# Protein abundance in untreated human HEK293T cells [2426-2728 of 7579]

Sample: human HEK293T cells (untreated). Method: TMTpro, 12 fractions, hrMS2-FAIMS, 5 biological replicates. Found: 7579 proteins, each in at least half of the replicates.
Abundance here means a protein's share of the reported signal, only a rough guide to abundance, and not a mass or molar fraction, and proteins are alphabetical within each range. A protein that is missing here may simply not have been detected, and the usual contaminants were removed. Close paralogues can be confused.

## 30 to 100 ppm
L-aminoadipate-semialdehyde dehydrogenase-phosphopantetheinyl transferase (AASDHPPT); Alpha-aminoadipic semialdehyde synthase, mitochondrial (AASS); ATP-binding cassette sub-family F member 3 (ABCF3); Palmitoyl-protein thioesterase ABHD10, mitochondrial (ABHD10); Actin-binding LIM protein 1 (ABLIM1); 3-ketoacyl-CoA thiolase, mitochondrial (ACAA2); Complex I assembly factor ACAD9, mitochondrial (ACAD9); Acyl-CoA-binding domain-containing protein 6 (ACBD6); Long-chain-fatty-acid--CoA ligase 4 (ACSL4); Beta-adducin (ADD2); A-kinase anchor protein 11 (AKAP11); A-kinase anchor protein 17A (AKAP17A); Aldehyde dehydrogenase family 16 member A1 (ALDH16A1); Mitochondrial 10-formyltetrahydrofolate dehydrogenase (ALDH1L2); UDP-N-acetylglucosamine transferase subunit ALG13 (ALG13); Centrosome-associated protein ALMS1 (ALMS1); Ankyrin repeat and LEM domain-containing protein 2 (ANKLE2); Ankyrin repeat domain-containing protein 11 (ANKRD11); AP-3 complex subunit beta-2 (AP3B2); Adipocyte plasma membrane-associated protein (APMAP); Rho guanine nucleotide exchange factor 1 (ARHGEF1); AT-rich interactive domain-containing protein 1B (ARID1B); ADP-ribosylation factor-like protein 3 (ARL3); Armadillo repeat-containing protein 8 (ARMC8); Actin-related protein 2/3 complex subunit 5 (ARPC5); Arpin (ARPIN); Activating signal cointegrator 1 complex subunit 1 (ASCC1); Aspartyl/asparaginyl beta-hydroxylase (ASPH); Tether containing UBX domain for GLUT4 (ASPSCR1).
ATPase family AAA domain-containing protein 2 (ATAD2); Autophagy protein 5 (ATG5); BRISC and BRCA1-A complex member 2 (BABAM2); Ubiquitin carboxyl-terminal hydrolase BAP1 (BAP1); Breast cancer anti-estrogen resistance protein 1 (BCAR1); B-cell lymphoma/leukemia 10 (BCL10); Biogenesis of lysosome-related organelles complex 1 subunit 5 (BLOC1S5); Uncharacterized protein C15orf39 (C15orf39); Uncharacterized protein C1orf198 (C1orf198); Coiled-coil domain-containing protein 117 (CCDC117); Coiled-coil domain-containing protein 137 (CCDC137); PAT complex subunit CCDC47 (CCDC47); Translation initiation factor eIF2 assembly protein (CDC123); Cell division cycle protein 23 homolog (CDC23); Cell division control protein 42 homolog (CDC42); Serine/threonine-protein kinase MRCK alpha (CDC42BPA); Cell division cycle 7-related protein kinase (CDC7); Cyclin-dependent kinase 7 (CDK7); Cerebellar degeneration-related protein 2-like (CDR2L); Major centromere autoantigen B (CENPB); Centromere protein H (CENPH); CGG triplet repeat-binding protein 1 (CGGBP1); Chromodomain-helicase-DNA-binding protein 1-like (CHD1L); Charged multivesicular body protein 2a (CHMP2A); Cytoskeleton-associated protein 4 (CKAP4); Creatine kinase U-type, mitochondrial (CKMT1A); Creatine kinase S-type, mitochondrial (CKMT2); Calponin-2 (CNN2); COMM domain-containing protein 9 (COMMD9).
Coronin-2A (CORO2A); Coactosin-like protein (COTL1); Cytochrome c oxidase subunit 4 isoform 1, mitochondrial (COX4I1); Copine-8 (CPNE8); Carbamoyl-phosphate synthase [ammonia], mitochondrial (CPS1); Cleavage and polyadenylation specificity factor subunit 2 (CPSF2); Cleavage and polyadenylation specificity factor subunit 4 (CPSF4); Cyclic AMP-responsive element-binding protein 1 (CREB1); Quinone oxidoreductase (CRYZ); Quinone oxidoreductase-like protein 1 (CRYZL1); Alpha-catulin (CTNNAL1); Protein CutA (CUTA); Pre-mRNA-splicing factor CWC25 homolog (CWC25); Dynactin subunit 3 (DCTN3); dCTP pyrophosphatase 1 (DCTPP1); ATP-dependent RNA helicase DDX55 (DDX55); DIS3-like exonuclease 2 (DIS3L2); Dynein axonemal assembly factor 5 (DNAAF5); DnaJ homolog subfamily A member 3, mitochondrial (DNAJA3); DnaJ homolog subfamily C member 21 (DNAJC21); Aspartyl aminopeptidase (DNPEP); 5-hydroxymethyl-dUMP N-hydrolase (DNPH1); Dedicator of cytokinesis protein 1 (DOCK1); Histone-lysine N-methyltransferase, H3 lysine-79 specific (DOT1L); Zinc finger protein ubi-d4 (DPF2); Dihydropyrimidinase-related protein 4 (DPYSL4); tRNA-dihydrouridine(47) synthase [NAD(P)(+)]-like (DUS3L); Segment polarity protein dishevelled homolog DVL-2 (DVL2); Dynein light chain roadblock-type 1 (DYNLRB1).
Dual specificity tyrosine-phosphorylation-regulated kinase 1A (DYRK1A); Transcription factor E2F4 (E2F4); Delta(3,5)-Delta(2,4)-dienoyl-CoA isomerase, mitochondrial (ECH1); Translation initiation factor eIF2B subunit delta (EIF2B4); Eukaryotic translation initiation factor 4H (EIF4H); ER membrane protein complex subunit 1 (EMC1); ER membrane protein complex subunit 2 (EMC2); ERO1-like protein alpha (ERO1A); Exosome complex component CSL4 (EXOSC1); FAS-associated death domain protein (FADD); Protein FAM193A (FAM193A); Protein FAM76B (FAM76B); Probable fibrosin-1 (FBRS); F-box only protein 22 (FBXO22); Peptidyl-prolyl cis-trans isomerase FKBP1A (FKBP1A); Formin-binding protein 1 (FNBP1); Forkhead box protein C1 (FOXC1); Forkhead box protein K2 (FOXK2); FYVE and coiled-coil domain-containing protein 1 (FYCO1); Intron Large complex component GCFC2 (GCFC2); Ribosome-releasing factor 2, mitochondrial (GFM2); Alpha-galactosidase A (GLA); Glutaminase kidney isoform, mitochondrial (GLS); Dihydroxyacetone phosphate acyltransferase (GNPAT); Alanine aminotransferase 2 (GPT2); Glutathione S-transferase Mu 2 (GSTM2); General transcription factor IIF subunit 1 (GTF2F1); HCLS1-associated protein X-1 (HAX1); Holocytochrome c-type synthase (HCCS).
5'-deoxynucleotidase HDDC2 (HDDC2); Hepatoma-derived growth factor-related protein 3 (HDGFL3); Heme-binding protein 2 (HEBP2); Porphobilinogen deaminase (HMBS); High mobility group protein B3 (HMGB3); Huntingtin (HTT); Immunoglobulin-binding protein 1 (IGBP1); U3 small nucleolar ribonucleoprotein protein IMP3 (IMP3); Inhibitor of growth protein 3 (ING3); Inhibitor of growth protein 4 (ING4); Lysine-specific demethylase 4A (KDM4A); Kelch-like ECH-associated protein 1 (KEAP1); Kinesin-like protein KIF18A (KIF18A); Kinesin-like protein KIF22 (KIF22); Kinesin heavy chain isoform 5A (KIF5A); Kinetochore-associated protein 1 (KNTC1); Lysosome-associated membrane glycoprotein 2 (LAMP2); Leukocyte receptor cluster member 8 (LENG8); Protein ERGIC-53 (LMAN1); Lanosterol synthase (LSS); Protein MAK16 homolog (MAK16); Dual specificity mitogen-activated protein kinase kinase 4 (MAP2K4); MAP7 domain-containing protein 1 (MAP7D1); Serine/threonine-protein kinase MARK2 (MARK2); Methyl-CpG-binding domain protein 2 (MBD2); Cell surface glycoprotein MUC18 (MCAM); Methylcrotonoyl-CoA carboxylase beta chain, mitochondrial (MCCC2); Germinal-center associated nuclear protein (MCM3AP); DNA helicase MCM8 (MCM8).
NADP-dependent malic enzyme (ME1); Mediator of RNA polymerase II transcription subunit 15 (MED15); MICOS complex subunit MIC13 (MICOS13); GATOR2 complex protein MIOS (MIOS); MRG/MORF4L-binding protein (MRGBP); rRNA methyltransferase 3, mitochondrial (MRM3); Large ribosomal subunit protein mL63 (MRPL57); Small ribosomal subunit protein uS12m (MRPS12); Small ribosomal subunit protein uS2m (MRPS2); Small ribosomal subunit protein uS3m (MRPS24); Small ribosomal subunit protein uS9m (MRPS9); DNA mismatch repair protein Msh3 (MSH3); RNA-binding protein Musashi homolog 1 (MSI1); Nucleus accumbens-associated protein 1 (NACC1); Nicastrin (NCSTN); NADH dehydrogenase [ubiquinone] 1 alpha subcomplex subunit 10, mitochondrial (NDUFA10); NADH dehydrogenase [ubiquinone] 1 alpha subcomplex subunit 7 (NDUFA7); NADH dehydrogenase [ubiquinone] iron-sulfur protein 7, mitochondrial (NDUFS7); Neurofilament light polypeptide (NEFL); Serine/threonine-protein kinase Nek1 (NEK1); Serine/threonine-protein kinase Nek9 (NEK9); Neudesin (NENF); Nucleolus and neural progenitor protein (NEPRO); Transcriptional repressor NF-X1 (NFX1); Nischarin (NISCH); NF-kappa-B-activating protein (NKAP); NK-tumor recognition protein (NKTR); NPC intracellular cholesterol transporter 2 (NPC2); Kinetochore-associated protein NSL1 homolog (NSL1).
Non-structural maintenance of chromosomes element 1 homolog (NSMCE1); tRNA (cytosine(72)-C(5))-methyltransferase NSUN6 (NSUN6); Cancer-related nucleoside-triphosphatase (NTPCR); FMR1-interacting protein NUFIP1 (NUFIP1); FMR1-interacting protein NUFIP2 (NUFIP2); Nucleoporin NUP35 (NUP35); Nucleoporin Nup37 (NUP37); Oxysterol-binding protein-related protein 8 (OSBPL8); Prolyl 3-hydroxylase 1 (P3H1); Serine/threonine-protein kinase PAK 1 (PAK1); Pantothenate kinase 1 (PANK1); PEST proteolytic signal-containing nuclear protein (PCNP); 28 kDa heat- and acid-stable phosphoprotein (PDAP1); Pyridoxal-dependent decarboxylase domain-containing protein 1 (PDXDC1); Prefoldin subunit 6 (PFDN6); Histone lysine demethylase PHF8 (PHF8); Phosphatidylinositol 4-phosphate 5-kinase type-1 alpha (PIP5K1A); Serine/threonine-protein kinase PLK1 (PLK1); Multifunctional procollagen lysine hydroxylase and glycosyltransferase LH3 (PLOD3); Pyridoxal phosphate homeostasis protein (PLPBP); Plexin-A1 (PLXNA1); Xaa-Arg dipeptidase (PM20D2); Mitochondrial-processing peptidase subunit alpha (PMPCA); Mitochondrial-processing peptidase subunit beta (PMPCB); DNA polymerase delta subunit 2 (POLD2); DNA-directed RNA polymerase III subunit RPC3 (POLR3C); RING-type E3 ubiquitin-protein ligase PPIL2 (PPIL2); Peptidyl-prolyl cis-trans isomerase-like 4 (PPIL4); Protein phosphatase 1A (PPM1A).
Serine/threonine-protein phosphatase 2A catalytic subunit alpha isoform (PPP2CA); Lysosomal Pro-X carboxypeptidase (PRCP); Prolyl endopeptidase-like (PREPL); 5'-AMP-activated protein kinase catalytic subunit alpha-1 (PRKAA1); 5'-AMP-activated protein kinase subunit gamma-1 (PRKAG1); Proteasome subunit alpha type-2 (PSMA2); Proteasome subunit beta type-2 (PSMB2); Focal adhesion kinase 1 (PTK2); Pumilio homolog 2 (PUM2); Pseudouridylate synthase PUS7L (PUS7L); Paxillin (PXN); Ras-related protein Rab-11B (RAB11B); Ras-related protein Rab-4A (RAB4A); Rab GTPase-binding effector protein 2 (RABEP2); Helicase ARIP4 (RAD54L2); Ras association domain-containing protein 8 (RASSF8); Rabenosyn-5 (RBSN); RNA 3'-terminal phosphate cyclase-like protein (RCL1); Replication factor C subunit 3 (RFC3); E3 ubiquitin-protein ligase RING1 (RING1); RAD50-interacting protein 1 (RINT1); Large ribosomal subunit protein uL29 (RPL35); Large ribosomal subunit protein P1 (RPLP1); Ribosomal protein S6 kinase beta-1 (RPS6KB1); Regulatory-associated protein of mTOR (RPTOR); Lysine-specific demethylase RSBN1L (RSBN1L); Ras suppressor protein 1 (RSU1); Phosphatidylinositol-3-phosphatase SAC1 (SACM1L); DNA-binding protein SATB2 (SATB2).
Protein strawberry notch homolog 1 (SBNO1); Splicing factor, arginine/serine-rich 19 (SCAF1); Syntenin-1 (SDCBP); Protein transport protein Sec24D (SEC24D); Translocation protein SEC63 homolog (SEC63); Serpin H1 (SERPINH1); Histone-lysine N-methyltransferase SETD7 (SETD7); SH3 domain-containing protein 19 (SH3D19); SH3 and PX domain-containing protein 2A (SH3PXD2A); Leucine-rich repeat protein SHOC-2 (SHOC2); High affinity cationic amino acid transporter 1 (SLC7A1); Large neutral amino acids transporter small subunit 1 (SLC7A5); SWI/SNF-related matrix-associated actin-dependent regulator of chromatin subfamily D member 2 (SMARCD2); Nonsense-mediated mRNA decay factor SMG8 (SMG8); Small integral membrane protein 12 (SMIM12); U1 small nuclear ribonucleoprotein C (SNRPC); Sorting nexin-17 (SNX17); Signal peptidase complex subunit 2 (SPCS2); 28S rRNA (uridine-N(3))-methyltransferase (SPOUT1); Steroid receptor RNA activator 1 (SRA1); Signal recognition particle 19 kDa protein (SRP19); Signal recognition particle receptor subunit alpha (SRPRA); STING ER exit protein (STEEP1); Serine/threonine-protein kinase 10 (STK10); Syntaxin-17 (STX17); Syntaxin-binding protein 1 (STXBP1); Transforming acidic coiled-coil-containing protein 2 (TACC2); Transcription initiation factor TFIID subunit 2 (TAF2); Transcription initiation factor TFIID subunit 4 (TAF4).
Serine/threonine-protein kinase TAO1 (TAOK1); RISC-loading complex subunit TARBP2 (TARBP2); Transcription factor 12 (TCF12); Transcription factor 20 (TCF20); Tudor and KH domain-containing protein (TDRKH); Telomere length regulation protein TEL2 homolog (TELO2); Telomeric repeat-binding factor 2 (TERF2); THO complex subunit 6 (THOC6); THO complex subunit 7 (THOC7); Transmembrane emp24 domain-containing protein 9 (TMED9); Transportin-3 (TNPO3); DNA topoisomerase 3-beta-1 (TOP3B); Trafficking protein particle complex subunit 4 (TRAPPC4); Trafficking protein particle complex subunit 8 (TRAPPC8); Thyroid receptor-interacting protein 6 (TRIP6); Trophinin (TRO); Pseudouridylate synthase TRUB1 (TRUB1); Tumor susceptibility gene 101 protein (TSG101); Pre-rRNA-processing protein TSR2 homolog (TSR2); Gamma-tubulin complex component 2 (TUBGCP2); Ubiquitin-conjugating enzyme E2 K (UBE2K); Ubiquitin-protein ligase E3A (UBE3A); Ubiquitin conjugation factor E4 A (UBE4A); E3 ubiquitin-protein ligase UBR2 (UBR2); Uracil-DNA glycosylase (UNG); Upstream stimulatory factor 1 (USF1); Ubiquitin carboxyl-terminal hydrolase 4 (USP4); Ubiquitin carboxyl-terminal hydrolase 47 (USP47); WW domain-containing adapter protein with coiled-coil (WAC).
Actin nucleation-promoting factor WASL (WASL); Integrator complex assembly factor WDR73 (WDR73); Exportin-7 (XPO7); Zinc finger CCCH domain-containing protein 7A (ZC3H7A); Zinc finger CCCH domain-containing protein 7B (ZC3H7B); Zinc finger CCHC domain-containing protein 9 (ZCCHC9); Zinc finger homeobox protein 3 (ZFHX3); Zinc finger FYVE domain-containing protein 9 (ZFYVE9); Zinc fingers and homeoboxes protein 1 (ZHX1); Zinc fingers and homeoboxes protein 2 (ZHX2); Zinc finger protein 24 (ZNF24); Zinc finger protein 592 (ZNF592); ZZ-type zinc finger-containing protein 3 (ZZZ3).